== Proteins in human donor liver perfusate 30 minutes into normothermic machine perfusion ==

Donor human livers were perfused at body temperature with a circuit fluid made of packed red blood cells and a gelatin-based colloid. The circuit also received heparin, calcium, an antibiotic, insulin, bile salt (taurocholate), prostacyclin (epoprostenol) and parenteral nutrition. Perfusate was taken half an hour into perfusion, centrifuged to remove cells, and digested in urea solution for mass spectrometry.

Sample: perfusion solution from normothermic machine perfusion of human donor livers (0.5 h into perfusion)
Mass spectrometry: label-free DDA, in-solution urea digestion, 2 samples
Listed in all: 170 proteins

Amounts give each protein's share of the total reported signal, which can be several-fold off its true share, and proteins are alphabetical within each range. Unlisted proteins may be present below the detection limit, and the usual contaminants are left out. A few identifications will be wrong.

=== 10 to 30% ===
B7Z8Q2 (Alpha-2-HS-glycoprotein); HEL-S-71p (Beta-1 metal-binding globulin).

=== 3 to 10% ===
ADH1B (All-trans-retinol dehydrogenase [NAD(+)] ADH1B); B2RBS8 (cDNA, FLJ95666, highly similar to Homo sapiens albumin (ALB), mRNA); ESD (S-formylglutathione hydrolase); FGG (Fibrinogen gamma chain).

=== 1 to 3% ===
A0A384MR03 (Fibronectin); ABHD14A-ACY1 (N-acyl-L-amino-acid amidohydrolase); ALAD (Delta-aminolevulinic acid dehydratase); AMBP (Protein AMBP); APOE (Apolipoprotein E); B2RDG0 (Proteasome subunit alpha type); C3 (Complement C3); FABP1 (Fatty acid-binding protein 1); HP (Haptoglobin); MSN (Moesin); P4HB (Protein disulfide-isomerase); Q59G10 (Formyltetrahydrofolate dehydrogenase).

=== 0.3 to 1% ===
A2M (Alpha-2-macroglobulin); A8JZY9 (Tubulin alpha chain); ADH1A (Alcohol dehydrogenase 1A); ADH4 (All-trans-retinol dehydrogenase); AKR1C4 (Aldo-keto reductase family 1 member C4); ALDH1A1 (Aldehyde dehydrogenase 1A1); APOA1 (Apolipoprotein A-I); APOB (Apolipoprotein B (Including Ag(X) antigen)); B2R983 (Glutathione-dependent dehydroascorbate reductase); B3KS79 (cDNA FLJ35730 fis, clone TESTI2003131, highly similar to ALPHA-1-ANTICHYMOTRYPSIN); C9 (Complement component C9); CP (Ceruloplasmin); DKFZp686K18196 (Uncharacterized protein DKFZp686K18196); FGB (Fibrinogen beta chain).
HEL-S-51 (Gc-globulin); IGKC (Immunoglobulin kappa constant); ITIH2 (Inter-alpha (Globulin) inhibitor H2, isoform CRA_a); ITIH4 (ITIH4 protein); LDHA (L-lactate dehydrogenase A chain); PEBP1 (Phosphatidylethanolamine-binding protein 1); RBP4 (Retinol-binding protein 4); SHMT1 (Serine hydroxymethyltransferase, cytosolic); SOD1 (Superoxide dismutase [Cu-Zn]); SORD (Sorbitol dehydrogenase).

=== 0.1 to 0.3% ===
A8K430 (Fructose-bisphosphate aldolase); A8KAP9 (Argininosuccinate synthase); AGXT (Alanine--glyoxylate aminotransferase); APOA2 (Apolipoprotein A-II); APOH (Beta-2-glycoprotein 1); B4DUP2 (UTP--glucose-1-phosphate uridylyltransferase); C1R (Complement subcomponent C1r); CBR1 (Carbonyl reductase [NADPH] 1); CFHR1 (Complement factor H-related protein 1); DDAH1 (N(G),N(G)-dimethylarginine dimethylaminohydrolase 1); DKFZp686E23209 (Ig-like domain-containing protein); DPYS (Dihydropyrimidinase); ENO1 (2-phospho-D-glycerate hydro-lyase); FTCD (Formimidoyltetrahydrofolate cyclodeaminase); GSN (Gelsolin); HBA1 (Hemoglobin alpha-1 chain); hCG_1993905 (Sulfotransferase); hCG_40889 (HCG40889, isoform CRA_b); LBP (Lipopolysaccharide-binding protein); PGLYRP2 (N-acetylmuramoyl-L-alanine amidase); PRDX2 (Peroxiredoxin-2); PRDX5 (Peroxiredoxin-5, mitochondrial); Q5EBM2 (Ig-like domain-containing protein); Q8TCD0 (Ig-like domain-containing protein); RNH1 (Ribonuclease inhibitor); SERPINF1 (Pigment epithelium-derived factor); SLC4A1 (Anion exchange protein); TAGLN2 (Transgelin-2); UBA1 (Ubiquitin-like modifier-activating enzyme 1).

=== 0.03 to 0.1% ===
A0A140VJM6 (Testicular tissue protein Li 102); A0A384MDV8 (Epididymis secretory sperm binding protein); A8K168 (Malic enzyme); A8K486 (Peptidyl-prolyl cis-trans isomerase); A8K718 (cDNA FLJ77502); A8K9C4 (Elongation factor 1-alpha); A8K9M5 (Complement component 8 subunit beta); ACO1 (Cytoplasmic aconitate hydratase).
ADH6 (Alcohol dehydrogenase 6); AGT (Angiotensinogen); AKR1C1 (Aldo-keto reductase family 1 member C1); ALDH2 (Aldehyde dehydrogenase, mitochondrial); ALDH8A1 (2-aminomuconic semialdehyde dehydrogenase); ATIII-R2 (Antithrombin-III); B2R920 (Glutathione transferase); B4DW52 (cDNA FLJ55253, highly similar to Actin, cytoplasmic 1).
BAAT (Bile acid Coenzyme A: amino acid N-acyltransferase (Glycine N-choloyltransferase), isoform CRA_a); C5 (Complement C5); CES1 (Liver carboxylesterase 1); DAK (ATP-dependent dihydroxyacetone kinase); DCXR (L-xylulose reductase); DDAH2 (Putative hydrolase DDAH2); FBLN1 (Fibulin-1); FBP2 (Fructose-1,6-bisphosphatase isozyme 2).
GLNC1 (Globin C1); GLRX (Glutaredoxin-1); GLUD1 (Glutamate dehydrogenase 1, mitochondrial); GPI (Glucose-6-phosphate isomerase); HPX (Hemopexin); IDH1 (Isocitrate dehydrogenase [NADP] cytoplasmic); IGHG4 (Immunoglobulin heavy constant gamma 4); IGL@ (IGL@ protein).
KNG1 (Bradykinin); LAP3 (Cytosol aminopeptidase); MPST (3-mercaptopyruvate sulfurtransferase); NIT2 (Omega-amidase NIT2); PBLD (Phenazine biosynthesis-like domain-containing protein); PON1 (Serum paraoxonase/arylesterase 1); Q16715 (Pyruvate kinase); Q6DHW4 (Ig-like domain-containing protein).
SOD2 (Superoxide dismutase [Mn], mitochondrial); SULT2A1 (Sulfotransferase 2A1); TKT (Transketolase); YWHAB (14-3-3 protein beta/alpha).

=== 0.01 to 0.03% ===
A8K8Z4 (Complement component C6); ABHD14B (Putative protein-lysine deacylase ABHD14B); ADH1C (Alcohol dehydrogenase 1C); AKR1A1 (Aldo-keto reductase family 1 member A1); AOX1 (Aldehyde oxidase 1); ASL (Argininosuccinate lyase); B2R6W1 (cDNA, FLJ93143, highly similar to Homo sapiens complement component 7 (C7), mRNA); B2RD36 (Carboxymethylenebutenolidase homolog); B4E1Z4 (C3/C5 convertase); B4E259 (cDNA FLJ59607, moderately similar to D-dopachrome decarboxylase); BPNT1 (3'(2'),5'-bisphosphate nucleotidase 1).
CA1 (Carbonic anhydrase 1); CD163 (Scavenger receptor cysteine-rich type 1 protein M130); COL18A1 (Collagen alpha-1(XVIII) chain); DPP3 (Dipeptidyl peptidase 3); F2 (Prothrombin); FAH (Fumarylacetoacetase); FASN (Fatty acid synthase); FGL1 (Fibrinogen-like protein 1); GPT (Alanine aminotransferase 1); GRHPR (Glyoxylate reductase/hydroxypyruvate reductase); HAAO (3-hydroxyanthranilate 3,4-dioxygenase).
HBB (Hemoglobin beta chain); HGD (Homogentisate 1,2-dioxygenase); ITIH3 (Inter-alpha-trypsin inhibitor heavy chain H3); LTB4DH (15-oxoprostaglandin 13-reductase); NAMPT (Nicotinamide phosphoribosyltransferase); ORM1 (Alpha-1-acid glycoprotein 1); PGM1 (Phosphoglucomutase-1); PGM2 (Phosphopentomutase); PLG (Plasminogen); Q59EP2 (Angiotensin 1-10); Q6ZVX0 (cDNA FLJ41981 fis, clone SMINT2011888, highly similar to Protein Tro alpha1 H,myeloma).
Q9UII7 (Cadherin-1); QPRT (Nicotinate-nucleotide pyrophosphorylase [carboxylating]); RIDA (2-iminobutanoate/2-iminopropanoate deaminase); SELENBP1 (Methanethiol oxidase); UFM1 (Ubiquitin-fold modifier 1); UGDH (UDP-glucose 6-dehydrogenase).

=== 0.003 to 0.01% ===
B2RCQ6 (cDNA, FLJ96222, highly similar to Homo sapiens betaine-homocysteine methyltransferase (BHMT), mRNA); C4B (Complement C4-B); C4BPA (C4b-binding protein alpha chain); HBD (Hemoglobin subunit delta); HSP90AA1 (Heat shock protein HSP 90-alpha); PSME1 (Proteasome activator complex subunit 1); PYGB (Glycogen phosphorylase, brain form); SAA1 (Serum amyloid A protein); SERPINF2 (Alpha-2-antiplasmin); TGFBI (Transforming growth factor-beta-induced protein ig-h3).

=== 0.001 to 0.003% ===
A0A384NKS6 (Clusterin); AKR7A3 (Aldo-keto reductase family 7 member A3); CNDP2 (Cytosolic non-specific dipeptidase); DNPH1 (2'-deoxynucleoside 5'-phosphate N-hydrolase 1); NAPRT (Nicotinate phosphoribosyltransferase); PYGL (Glycogen phosphorylase, liver form).

Alongside plasma proteins such as transferrin, fetuin-A, albumin and fibrinogen, the list contains many liver cytosolic enzymes, including alcohol dehydrogenases ADH1B and ADH1A, liver fatty acid-binding protein (FABP1), S-formylglutathione hydrolase, aminoacylase-1 and argininosuccinate synthase. This points to early release of hepatocyte contents into the circuit. Part of the plasma protein signal may come from the transfused red cell product in the circuit rather than from the donor organ.